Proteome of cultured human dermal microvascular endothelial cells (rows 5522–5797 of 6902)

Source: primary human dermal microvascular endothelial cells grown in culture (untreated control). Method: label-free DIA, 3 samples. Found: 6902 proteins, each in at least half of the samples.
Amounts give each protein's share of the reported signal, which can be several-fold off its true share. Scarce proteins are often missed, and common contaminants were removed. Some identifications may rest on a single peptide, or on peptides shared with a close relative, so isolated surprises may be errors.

{"gene name": "RALGPS2", "protein": "Ras-specific guanine nucleotide-releasing factor RalGPS2", "share (ppm)": 12}
{"gene name": "AOC2", "protein": "Amine oxidase [copper-containing] 2", "share (ppm)": 12}
{"gene name": "CCNT1", "protein": "Cyclin-T1", "share (ppm)": 12}
{"gene name": "MACO1", "protein": "Macoilin", "share (ppm)": 12}
{"gene name": "NAXD", "protein": "ATP-dependent (S)-NAD(P)H-hydrate dehydratase", "share (ppm)": 12}
{"gene name": "LPCAT4", "protein": "Lysophospholipid acyltransferase LPCAT4", "share (ppm)": 12}
{"gene name": "LGSN", "protein": "Lengsin", "share (ppm)": 12}
{"gene name": "RIMOC1", "protein": "RAB7A-interacting MON1-CCZ1 complex subunit 1", "share (ppm)": 12}
{"gene name": "PKP3", "protein": "Plakophilin-3", "share (ppm)": 12}
{"gene name": "SH2D4A", "protein": "SH2 domain-containing protein 4A", "share (ppm)": 12}
{"gene name": "RAB31", "protein": "Ras-related protein Rab-31", "share (ppm)": 12}
{"gene name": "FUNDC2", "protein": "FUN14 domain-containing protein 2", "share (ppm)": 11}
{"gene name": "VAMP8", "protein": "Vesicle-associated membrane protein 8", "share (ppm)": 11}
{"gene name": "PPFIA3", "protein": "Liprin-alpha-3", "share (ppm)": 11}
{"gene name": "ITPKC", "protein": "Inositol-trisphosphate 3-kinase C", "share (ppm)": 11}
{"gene name": "NT5DC3", "protein": "5'-nucleotidase domain-containing protein 3", "share (ppm)": 11}
{"gene name": "APTX", "protein": "Aprataxin", "share (ppm)": 11}
{"gene name": "LACTB", "protein": "Serine beta-lactamase-like protein LACTB, mitochondrial", "share (ppm)": 11}
{"gene name": "GSTZ1", "protein": "Maleylacetoacetate isomerase", "share (ppm)": 11}
{"gene name": "RMI2", "protein": "RecQ-mediated genome instability protein 2", "share (ppm)": 11}
{"gene name": "DNAJC30", "protein": "DnaJ homolog subfamily C member 30, mitochondrial", "share (ppm)": 11}
{"gene name": "MAPK11", "protein": "Mitogen-activated protein kinase 11", "share (ppm)": 11}
{"gene name": "PGGT1B", "protein": "Geranylgeranyl transferase type-1 subunit beta", "share (ppm)": 11}
{"gene name": "REEP3", "protein": "Receptor expression-enhancing protein 3", "share (ppm)": 11}
{"gene name": "AMZ2", "protein": "Archaemetzincin-2", "share (ppm)": 11}
{"gene name": "USP34", "protein": "Ubiquitin carboxyl-terminal hydrolase 34", "share (ppm)": 11}
{"gene name": "ZWINT", "protein": "Outer kinetochore KNL1 complex subunit ZWINT", "share (ppm)": 11}
{"gene name": "KDELR1", "protein": "ER lumen protein-retaining receptor 1", "share (ppm)": 11}
{"gene name": "ATAD2", "protein": "ATPase family AAA domain-containing protein 2", "share (ppm)": 11}
{"gene name": "DYRK1A", "protein": "Dual specificity tyrosine-phosphorylation-regulated kinase 1A", "share (ppm)": 11}
{"gene name": "PASK", "protein": "PAS domain-containing serine/threonine-protein kinase", "share (ppm)": 11}
{"gene name": "STX18", "protein": "Syntaxin-18", "share (ppm)": 11}
{"gene name": "HLA-E", "protein": "HLA class I histocompatibility antigen, alpha chain E", "share (ppm)": 11}
{"gene name": "LYRM4", "protein": "LYR motif-containing protein 4", "share (ppm)": 11}
{"gene name": "BMP2K", "protein": "BMP-2-inducible protein kinase", "share (ppm)": 11}
{"gene name": "ELFN2", "protein": "Protein phosphatase 1 regulatory subunit 29", "share (ppm)": 11}
{"gene name": "PLSCR3", "protein": "Phospholipid scramblase 3", "share (ppm)": 11}
{"gene name": "LAMTOR4", "protein": "Ragulator complex protein LAMTOR4", "share (ppm)": 11}
{"gene name": "NSMCE3", "protein": "Non-structural maintenance of chromosomes element 3 homolog", "share (ppm)": 11}
{"gene name": "VTI1A", "protein": "Vesicle transport through interaction with t-SNAREs homolog 1A", "share (ppm)": 11}
{"gene name": "ANKRD50", "protein": "Ankyrin repeat domain-containing protein 50", "share (ppm)": 11}
{"gene name": "TMEM63B", "protein": "Mechanosensitive cation channel TMEM63B", "share (ppm)": 11}
{"gene name": "MED13", "protein": "Mediator of RNA polymerase II transcription subunit 13", "share (ppm)": 11}
{"gene name": "MRFAP1", "protein": "MORF4 family-associated protein 1", "share (ppm)": 11}
{"gene name": "POGLUT2", "protein": "Protein O-glucosyltransferase 2", "share (ppm)": 11}
{"gene name": "SLC15A4", "protein": "Solute carrier family 15 member 4", "share (ppm)": 11}
{"gene name": "MPHOSPH6", "protein": "M-phase phosphoprotein 6", "share (ppm)": 11}
{"gene name": "FBXO4", "protein": "F-box only protein 4", "share (ppm)": 11}
{"gene name": "NEMP1", "protein": "Nuclear envelope integral membrane protein 1", "share (ppm)": 11}
{"gene name": "RPP25", "protein": "Ribonuclease P protein subunit p25", "share (ppm)": 11}
{"gene name": "RPP40", "protein": "Ribonuclease P protein subunit p40", "share (ppm)": 11}
{"gene name": "TANK", "protein": "TRAF family member-associated NF-kappa-B activator", "share (ppm)": 11}
{"gene name": "TADA1", "protein": "Transcriptional adapter 1", "share (ppm)": 11}
{"gene name": "EHHADH", "protein": "Peroxisomal bifunctional enzyme", "share (ppm)": 11}
{"gene name": "USP33", "protein": "Ubiquitin carboxyl-terminal hydrolase 33", "share (ppm)": 11}
{"gene name": "DNAJC16", "protein": "DnaJ homolog subfamily C member 16", "share (ppm)": 11}
{"gene name": "TEFM", "protein": "Transcription elongation factor, mitochondrial", "share (ppm)": 11}
{"gene name": "CCDC174", "protein": "Coiled-coil domain-containing protein 174", "share (ppm)": 11}
{"gene name": "AJUBA", "protein": "LIM domain-containing protein ajuba", "share (ppm)": 11}
{"gene name": "SMYD3", "protein": "Histone-lysine N-methyltransferase SMYD3", "share (ppm)": 11}
{"gene name": "ITFG1", "protein": "T-cell immunomodulatory protein", "share (ppm)": 11}
{"gene name": "HERC5", "protein": "E3 ISG15--protein ligase HERC5", "share (ppm)": 11}
{"gene name": "MAD2L2", "protein": "Mitotic spindle assembly checkpoint protein MAD2B", "share (ppm)": 11}
{"gene name": "BTD", "protein": "Biotinidase", "share (ppm)": 11}
{"gene name": "IL1RAP", "protein": "Interleukin-1 receptor accessory protein", "share (ppm)": 11}
{"gene name": "RAD9A", "protein": "Cell cycle checkpoint control protein RAD9A", "share (ppm)": 11}
{"gene name": "ETV6", "protein": "Transcription factor ETV6", "share (ppm)": 11}
{"gene name": "FLCN", "protein": "Folliculin", "share (ppm)": 11}
{"gene name": "COQ8A", "protein": "Atypical kinase COQ8A, mitochondrial", "share (ppm)": 11}
{"gene name": "MREG", "protein": "Melanoregulin", "share (ppm)": 11}
{"gene name": "GGA3", "protein": "ADP-ribosylation factor-binding protein GGA3", "share (ppm)": 11}
{"gene name": "TBC1D22B", "protein": "TBC1 domain family member 22B", "share (ppm)": 11}
{"gene name": "TDP2", "protein": "Tyrosyl-DNA phosphodiesterase 2", "share (ppm)": 11}
{"gene name": "USP46", "protein": "Ubiquitin carboxyl-terminal hydrolase 46", "share (ppm)": 11}
{"gene name": "MTERF3", "protein": "Transcription termination factor 3, mitochondrial", "share (ppm)": 11}
{"gene name": "MYO19", "protein": "Unconventional myosin-XIX", "share (ppm)": 11}
{"gene name": "TPMT", "protein": "Thiopurine S-methyltransferase", "share (ppm)": 11}
{"gene name": "BRCA1", "protein": "Breast cancer type 1 susceptibility protein", "share (ppm)": 11}
{"gene name": "ALDH6A1", "protein": "Methylmalonate-semialdehyde/malonate-semialdehyde dehydrogenase [acylating], mitochondrial", "share (ppm)": 11}
{"gene name": "RC3H1", "protein": "Roquin-1", "share (ppm)": 11}
{"gene name": "COG1", "protein": "Conserved oligomeric Golgi complex subunit 1", "share (ppm)": 11}
{"gene name": "ARHGEF10", "protein": "Rho guanine nucleotide exchange factor 10", "share (ppm)": 11}
{"gene name": "UBE2J2", "protein": "Ubiquitin-conjugating enzyme E2 J2", "share (ppm)": 11}
{"gene name": "TAOK1", "protein": "Serine/threonine-protein kinase TAO1", "share (ppm)": 11}
{"gene name": "ATP2B4", "protein": "Plasma membrane calcium-transporting ATPase 4", "share (ppm)": 11}
{"gene name": "TARBP1", "protein": "tRNA (guanosine(18)-2'-O)-methyltransferase TARBP1", "share (ppm)": 11}
{"gene name": "FAM83B", "protein": "Protein FAM83B", "share (ppm)": 11}
{"gene name": "DMAC2L", "protein": "ATP synthase subunit s, mitochondrial", "share (ppm)": 11}
{"gene name": "SLC25A29", "protein": "Mitochondrial basic amino acids transporter", "share (ppm)": 11}
{"gene name": "YIPF1", "protein": "Protein YIPF1", "share (ppm)": 11}
{"gene name": "PTOV1", "protein": "Prostate tumor-overexpressed gene 1 protein", "share (ppm)": 11}
{"gene name": "ALS2", "protein": "Alsin", "share (ppm)": 11}
{"gene name": "RBM6", "protein": "RNA-binding protein 6", "share (ppm)": 11}
{"gene name": "EARS2", "protein": "Nondiscriminating glutamyl-tRNA synthetase EARS2, mitochondrial", "share (ppm)": 11}
{"gene name": "MPV17L2", "protein": "Mpv17-like protein 2", "share (ppm)": 11}
{"gene name": "CENPK", "protein": "Centromere protein K", "share (ppm)": 11}
{"gene name": "RANBP6", "protein": "Ran-binding protein 6", "share (ppm)": 11}
{"gene name": "AGO3", "protein": "Protein argonaute-3", "share (ppm)": 11}
{"gene name": "INTS8", "protein": "Integrator complex subunit 8", "share (ppm)": 11}
{"gene name": "CTDNEP1", "protein": "CTD nuclear envelope phosphatase 1", "share (ppm)": 11}
{"gene name": "RELL1", "protein": "RELT-like protein 1", "share (ppm)": 11}
{"gene name": "SHFL", "protein": "Shiftless antiviral inhibitor of ribosomal frameshifting protein", "share (ppm)": 11}
{"gene name": "DHRS1", "protein": "Dehydrogenase/reductase SDR family member 1", "share (ppm)": 11}
{"gene name": "RRAS2", "protein": "Ras-related protein R-Ras2", "share (ppm)": 11}
{"gene name": "GRB10", "protein": "Growth factor receptor-bound protein 10", "share (ppm)": 11}
{"gene name": "CCDC59", "protein": "Thyroid transcription factor 1-associated protein 26", "share (ppm)": 11}
{"gene name": "SFT2D2", "protein": "Vesicle transport protein SFT2B", "share (ppm)": 11}
{"gene name": "ATXN3", "protein": "Ataxin-3", "share (ppm)": 11}
{"gene name": "MADD", "protein": "MAP kinase-activating death domain protein", "share (ppm)": 11}
{"gene name": "SGMS1", "protein": "Phosphatidylcholine:ceramide cholinephosphotransferase 1", "share (ppm)": 11}
{"gene name": "BAG4", "protein": "BAG family molecular chaperone regulator 4", "share (ppm)": 11}
{"gene name": "BCL7C", "protein": "B-cell CLL/lymphoma 7 protein family member C", "share (ppm)": 11}
{"gene name": "ALG6", "protein": "Dolichyl pyrophosphate Man9GlcNAc2 alpha-1,3-glucosyltransferase", "share (ppm)": 11}
{"gene name": "INTS7", "protein": "Integrator complex subunit 7", "share (ppm)": 11}
{"gene name": "KCTD15", "protein": "BTB/POZ domain-containing protein KCTD15", "share (ppm)": 11}
{"gene name": "IMPACT", "protein": "Protein IMPACT", "share (ppm)": 11}
{"gene name": "GABARAP", "protein": "Gamma-aminobutyric acid receptor-associated protein", "share (ppm)": 11}
{"gene name": "VMA22", "protein": "Vacuolar ATPase assembly protein VMA22", "share (ppm)": 11}
{"gene name": "PIGG", "protein": "GPI ethanolamine phosphate transferase 2, catalytic subunit", "share (ppm)": 11}
{"gene name": "MRTFB", "protein": "Myocardin-related transcription factor B", "share (ppm)": 11}
{"gene name": "RPS19BP1", "protein": "Active regulator of SIRT1", "share (ppm)": 11}
{"gene name": "TANGO6", "protein": "Transport and Golgi organization protein 6 homolog", "share (ppm)": 11}
{"gene name": "PPP2R5B", "protein": "Serine/threonine-protein phosphatase 2A 56 kDa regulatory subunit beta isoform", "share (ppm)": 11}
{"gene name": "MED22", "protein": "Mediator of RNA polymerase II transcription subunit 22", "share (ppm)": 11}
{"gene name": "ENOSF1", "protein": "Mitochondrial enolase superfamily member 1", "share (ppm)": 11}
{"gene name": "HPSE", "protein": "Heparanase", "share (ppm)": 11}
{"gene name": "RSPRY1", "protein": "RING finger and SPRY domain-containing protein 1", "share (ppm)": 11}
{"gene name": "MFN2", "protein": "Mitofusin-2", "share (ppm)": 11}
{"gene name": "NBR1", "protein": "Next to BRCA1 gene 1 protein", "share (ppm)": 11}
{"gene name": "DCTN5", "protein": "Dynactin subunit 5", "share (ppm)": 11}
{"gene name": "MRPS18C", "protein": "Small ribosomal subunit protein bS18m", "share (ppm)": 11}
{"gene name": "SNX18", "protein": "Sorting nexin-18", "share (ppm)": 11}
{"gene name": "TMEM237", "protein": "Transmembrane protein 237", "share (ppm)": 11}
{"gene name": "TRIM27", "protein": "Zinc finger protein RFP", "share (ppm)": 11}
{"gene name": "ING5", "protein": "Inhibitor of growth protein 5", "share (ppm)": 11}
{"gene name": "LIMD2", "protein": "LIM domain-containing protein 2", "share (ppm)": 11}
{"gene name": "RPP14", "protein": "Ribonuclease P protein subunit p14", "share (ppm)": 11}
{"gene name": "STK39", "protein": "STE20/SPS1-related proline-alanine-rich protein kinase", "share (ppm)": 11}
{"gene name": "NUDT22", "protein": "Uridine diphosphate glucose pyrophosphatase NUDT22", "share (ppm)": 11}
{"gene name": "ZFP64", "protein": "Zinc finger protein 64", "share (ppm)": 11}
{"gene name": "LGALSL", "protein": "Galectin-related protein", "share (ppm)": 11}
{"gene name": "DMD", "protein": "Dystrophin", "share (ppm)": 11}
{"gene name": "LZTR1", "protein": "Leucine-zipper-like transcriptional regulator 1", "share (ppm)": 11}
{"gene name": "ELAC1", "protein": "Zinc phosphodiesterase ELAC protein 1", "share (ppm)": 11}
{"gene name": "VPS39", "protein": "Vam6/Vps39-like protein", "share (ppm)": 11}
{"gene name": "STIM2", "protein": "Stromal interaction molecule 2", "share (ppm)": 11}
{"gene name": "PEAK1", "protein": "Inactive tyrosine-protein kinase PEAK1", "share (ppm)": 11}
{"gene name": "ZFYVE21", "protein": "Zinc finger FYVE domain-containing protein 21", "share (ppm)": 11}
{"gene name": "SSNA1", "protein": "Microtubule nucleation factor SSNA1", "share (ppm)": 11}
{"gene name": "CCNB2", "protein": "G2/mitotic-specific cyclin-B2", "share (ppm)": 11}
{"gene name": "CD109", "protein": "CD109 antigen", "share (ppm)": 11}
{"gene name": "MDFIC", "protein": "MyoD family inhibitor domain-containing protein", "share (ppm)": 11}
{"gene name": "RGL2", "protein": "Ral guanine nucleotide dissociation stimulator-like 2", "share (ppm)": 11}
{"gene name": "PHLPP2", "protein": "PH domain leucine-rich repeat-containing protein phosphatase 2", "share (ppm)": 11}
{"gene name": "PACC1", "protein": "Proton-activated chloride channel", "share (ppm)": 11}
{"gene name": "ESS2", "protein": "Splicing factor ESS-2 homolog", "share (ppm)": 11}
{"gene name": "RNASEH1", "protein": "Ribonuclease H1", "share (ppm)": 11}
{"gene name": "NXT1", "protein": "NTF2-related export protein 1", "share (ppm)": 11}
{"gene name": "POLR3B", "protein": "DNA-directed RNA polymerase III subunit RPC2", "share (ppm)": 11}
{"gene name": "SH2D5", "protein": "SH2 domain-containing protein 5", "share (ppm)": 11}
{"gene name": "OSBPL6", "protein": "Oxysterol-binding protein-related protein 6", "share (ppm)": 11}
{"gene name": "WWOX", "protein": "WW domain-containing oxidoreductase", "share (ppm)": 11}
{"gene name": "SBF1", "protein": "Myotubularin-related protein 5", "share (ppm)": 11}
{"gene name": "BCL2L12", "protein": "Bcl-2-like protein 12", "share (ppm)": 11}
{"gene name": "DYNLT1", "protein": "Dynein light chain Tctex-type 1", "share (ppm)": 10}
{"gene name": "RAD51C", "protein": "DNA repair protein RAD51 homolog 3", "share (ppm)": 10}
{"gene name": "PTPRJ", "protein": "Receptor-type tyrosine-protein phosphatase eta", "share (ppm)": 10}
{"gene name": "ASMTL", "protein": "Probable bifunctional dTTP/UTP pyrophosphatase/methyltransferase protein", "share (ppm)": 10}
{"gene name": "ZNF768", "protein": "Zinc finger protein 768", "share (ppm)": 10}
{"gene name": "INPP5F", "protein": "Phosphatidylinositide phosphatase SAC2", "share (ppm)": 10}
{"gene name": "COG3", "protein": "Conserved oligomeric Golgi complex subunit 3", "share (ppm)": 10}
{"gene name": "SPAST", "protein": "Spastin", "share (ppm)": 10}
{"gene name": "ZMYM3", "protein": "Zinc finger MYM-type protein 3", "share (ppm)": 10}
{"gene name": "STARD10", "protein": "START domain-containing protein 10", "share (ppm)": 10}
{"gene name": "IFT25", "protein": "Intraflagellar transport protein 25 homolog", "share (ppm)": 10}
{"gene name": "ATAD5", "protein": "ATPase family AAA domain-containing protein 5", "share (ppm)": 10}
{"gene name": "HLA-C", "protein": "HLA class I histocompatibility antigen, C alpha chain", "share (ppm)": 10}
{"gene name": "WASH6P", "protein": "WASP family homolog 6, pseudogene", "share (ppm)": 10}
{"gene name": "MPP1", "protein": "55 kDa erythrocyte membrane protein", "share (ppm)": 10}
{"gene name": "PCYOX1L", "protein": "Prenylcysteine oxidase 1-like", "share (ppm)": 10}
{"gene name": "NMD3", "protein": "60S ribosomal export protein NMD3", "share (ppm)": 10}
{"gene name": "AUH", "protein": "Methylglutaconyl-CoA hydratase, mitochondrial", "share (ppm)": 10}
{"gene name": "ZNF787", "protein": "Zinc finger protein 787", "share (ppm)": 10}
{"gene name": "MAFG", "protein": "Transcription factor MafG", "share (ppm)": 10}
{"gene name": "TCEAL3", "protein": "Transcription elongation factor A protein-like 3", "share (ppm)": 10}
{"gene name": "RBMX2", "protein": "RNA-binding motif protein, X-linked 2", "share (ppm)": 10}
{"gene name": "ATG2A", "protein": "Autophagy-related protein 2 homolog A", "share (ppm)": 10}
{"gene name": "ATRN", "protein": "Attractin", "share (ppm)": 10}
{"gene name": "ZNF724", "protein": "Zinc finger protein 724", "share (ppm)": 10}
{"gene name": "ICAM5", "protein": "Intercellular adhesion molecule 5", "share (ppm)": 10}
{"gene name": "WLS", "protein": "Protein wntless homolog", "share (ppm)": 10}
{"gene name": "MED29", "protein": "Mediator of RNA polymerase II transcription subunit 29", "share (ppm)": 10}
{"gene name": "AGPAT3", "protein": "1-acyl-sn-glycerol-3-phosphate acyltransferase gamma", "share (ppm)": 10}
{"gene name": "FIG4", "protein": "Polyphosphoinositide phosphatase", "share (ppm)": 10}
{"gene name": "FAM8A1", "protein": "Protein FAM8A1", "share (ppm)": 10}
{"gene name": "WDR24", "protein": "GATOR2 complex protein WDR24", "share (ppm)": 10}
{"gene name": "ARG2", "protein": "Arginase-2, mitochondrial", "share (ppm)": 10}
{"gene name": "NSUN6", "protein": "tRNA (cytosine(72)-C(5))-methyltransferase NSUN6", "share (ppm)": 10}
{"gene name": "MTMR14", "protein": "Phosphatidylinositol-3,5-bisphosphate 3-phosphatase MTMR14", "share (ppm)": 10}
{"gene name": "SLC30A9", "protein": "Proton-coupled zinc antiporter SLC30A9, mitochondrial", "share (ppm)": 10}
{"gene name": "RTN4IP1", "protein": "NAD(P)H oxidoreductase RTN4IP1, mitochondrial", "share (ppm)": 10}
{"gene name": "TUT7", "protein": "Terminal uridylyltransferase 7", "share (ppm)": 10}
{"gene name": "MED8", "protein": "Mediator of RNA polymerase II transcription subunit 8", "share (ppm)": 10}
{"gene name": "FPGT-TNNI3K", "protein": "FPGT-TNNI3K readthrough", "share (ppm)": 10}
{"gene name": "CTNNBIP1", "protein": "Beta-catenin-interacting protein 1", "share (ppm)": 10}
{"gene name": "EME1", "protein": "Structure-specific endonuclease subunit EME1", "share (ppm)": 10}
{"gene name": "TRUB2", "protein": "Pseudouridylate synthase TRUB2, mitochondrial", "share (ppm)": 10}
{"gene name": "TAMM41", "protein": "Phosphatidate cytidylyltransferase, mitochondrial", "share (ppm)": 10}
{"gene name": "CPT2", "protein": "Carnitine O-palmitoyltransferase 2, mitochondrial", "share (ppm)": 10}
{"gene name": "UBASH3A", "protein": "Ubiquitin-associated and SH3 domain-containing protein A", "share (ppm)": 10}
{"gene name": "GNA12", "protein": "Guanine nucleotide-binding protein subunit alpha-12", "share (ppm)": 10}
{"gene name": "TGS1", "protein": "Trimethylguanosine synthase", "share (ppm)": 10}
{"gene name": "CENPT", "protein": "Centromere protein T", "share (ppm)": 10}
{"gene name": "CDCA2", "protein": "Cell division cycle-associated protein 2", "share (ppm)": 10}
{"gene name": "SLC26A2", "protein": "Sulfate transporter", "share (ppm)": 10}
{"gene name": "KCTD2", "protein": "BTB/POZ domain-containing protein KCTD2", "share (ppm)": 10}
{"gene name": "SP3", "protein": "Transcription factor Sp3", "share (ppm)": 10}
{"gene name": "METTL26", "protein": "Methyltransferase-like 26", "share (ppm)": 10}
{"gene name": "MASTL", "protein": "Serine/threonine-protein kinase greatwall", "share (ppm)": 10}
{"gene name": "MBIP", "protein": "MAP3K12-binding inhibitory protein 1", "share (ppm)": 10}
{"gene name": "TMEM87A", "protein": "Transmembrane protein 87A", "share (ppm)": 10}
{"gene name": "NDST1", "protein": "Bifunctional heparan sulfate N-deacetylase/N-sulfotransferase 1", "share (ppm)": 10}
{"gene name": "ENSG00000289027", "protein": "novel protein", "share (ppm)": 10}
{"gene name": "DOCK9", "protein": "Dedicator of cytokinesis protein 9", "share (ppm)": 10}
{"gene name": "PGGHG", "protein": "Protein-glucosylgalactosylhydroxylysine glucosidase", "share (ppm)": 10}
{"gene name": "FAM3A", "protein": "Protein FAM3A", "share (ppm)": 10}
{"gene name": "NFKBIE", "protein": "NF-kappa-B inhibitor epsilon", "share (ppm)": 10}
{"gene name": "C19orf47", "protein": "Uncharacterized protein C19orf47", "share (ppm)": 10}
{"gene name": "RLIM", "protein": "E3 ubiquitin-protein ligase RLIM", "share (ppm)": 10}
{"gene name": "KDM4A", "protein": "Lysine-specific demethylase 4A", "share (ppm)": 10}
{"gene name": "TRMT2B", "protein": "tRNA (uracil-5-)-methyltransferase homolog B", "share (ppm)": 10}
{"gene name": "GPAT4", "protein": "Glycerol-3-phosphate acyltransferase 4", "share (ppm)": 10}
{"gene name": "TRMT13", "protein": "tRNA:m(4)X modification enzyme TRM13 homolog", "share (ppm)": 10}
{"gene name": "SLC2A3", "protein": "Solute carrier family 2, facilitated glucose transporter member 3", "share (ppm)": 10}
{"gene name": "CCDC32", "protein": "Coiled-coil domain-containing protein 32", "share (ppm)": 10}
{"gene name": "NCBP2AS2", "protein": "Protein NCBP2AS2", "share (ppm)": 10}
{"gene name": "NAV1", "protein": "Neuron navigator 1", "share (ppm)": 10}
{"gene name": "SLC5A3", "protein": "Sodium/myo-inositol cotransporter", "share (ppm)": 10}
{"gene name": "OBI1", "protein": "ORC ubiquitin ligase 1", "share (ppm)": 10}
{"gene name": "CASP2", "protein": "Caspase-2", "share (ppm)": 10}
{"gene name": "REL", "protein": "Proto-oncogene c-Rel", "share (ppm)": 10}
{"gene name": "AGFG2", "protein": "Arf-GAP domain and FG repeat-containing protein 2", "share (ppm)": 10}
{"gene name": "FBXW11", "protein": "F-box/WD repeat-containing protein 11", "share (ppm)": 10}
{"gene name": "STAP2", "protein": "Signal-transducing adaptor protein 2", "share (ppm)": 10}
{"gene name": "CNPY4", "protein": "Protein canopy homolog 4", "share (ppm)": 10}
{"gene name": "LYSMD3", "protein": "LysM and putative peptidoglycan-binding domain-containing protein 3", "share (ppm)": 9.9}
{"gene name": "WASHC2C", "protein": "WASH complex subunit 2C", "share (ppm)": 9.9}
{"gene name": "SLC35F2", "protein": "Solute carrier family 35 member F2", "share (ppm)": 9.9}
{"gene name": "ID3", "protein": "DNA-binding protein inhibitor ID-3", "share (ppm)": 9.9}
{"gene name": "SSU72L6", "protein": "RNA polymerase II subunit A C-terminal domain phosphatase SSU72 like protein 6", "share (ppm)": 9.9}
{"gene name": "STRADA", "protein": "STE20-related kinase adapter protein alpha", "share (ppm)": 9.9}
{"gene name": "DSE", "protein": "Dermatan-sulfate epimerase", "share (ppm)": 9.9}
{"gene name": "ZNF330", "protein": "Zinc finger protein 330", "share (ppm)": 9.9}
{"gene name": "PUDP", "protein": "Pseudouridine-5'-phosphatase", "share (ppm)": 9.9}
{"gene name": "LONP2", "protein": "Lon protease homolog 2, peroxisomal", "share (ppm)": 9.9}
{"gene name": "GPN1", "protein": "GPN-loop GTPase 1", "share (ppm)": 9.9}
{"gene name": "ARB2A", "protein": "Cotranscriptional regulator ARB2A", "share (ppm)": 9.9}
{"gene name": "DTL", "protein": "Denticleless protein homolog", "share (ppm)": 9.9}
{"gene name": "EEF1AKMT2", "protein": "EEF1A lysine methyltransferase 2", "share (ppm)": 9.9}
{"gene name": "JRK", "protein": "Jerky protein homolog", "share (ppm)": 9.9}
{"gene name": "TDRP", "protein": "Testis development-related protein", "share (ppm)": 9.8}
{"gene name": "XYLT2", "protein": "Xylosyltransferase 2", "share (ppm)": 9.8}
{"gene name": "DAP", "protein": "Death-associated protein 1", "share (ppm)": 9.8}
{"gene name": "ICE1", "protein": "Little elongation complex subunit 1", "share (ppm)": 9.8}
{"gene name": "HEMK2", "protein": "Methyltransferase HEMK2", "share (ppm)": 9.8}
{"gene name": "NR3C1", "protein": "Glucocorticoid receptor", "share (ppm)": 9.8}
{"gene name": "MAP4K3", "protein": "Mitogen-activated protein kinase kinase kinase kinase 3", "share (ppm)": 9.8}
{"gene name": "TLE1", "protein": "Transducin-like enhancer protein 1", "share (ppm)": 9.8}
{"gene name": "HACL1", "protein": "2-hydroxyacyl-CoA lyase 1", "share (ppm)": 9.8}
{"gene name": "PLGRKT", "protein": "Plasminogen receptor (KT)", "share (ppm)": 9.8}
{"gene name": "HIRIP3", "protein": "HIRA-interacting protein 3", "share (ppm)": 9.8}
{"gene name": "LOXL2", "protein": "Lysyl oxidase homolog 2", "share (ppm)": 9.8}
{"gene name": "SHOC2", "protein": "Leucine-rich repeat protein SHOC-2", "share (ppm)": 9.8}
{"gene name": "PMS1", "protein": "PMS1 protein homolog 1", "share (ppm)": 9.8}
{"gene name": "MCL1", "protein": "Induced myeloid leukemia cell differentiation protein Mcl-1", "share (ppm)": 9.8}
{"gene name": "OTUD7B", "protein": "OTU domain-containing protein 7B", "share (ppm)": 9.7}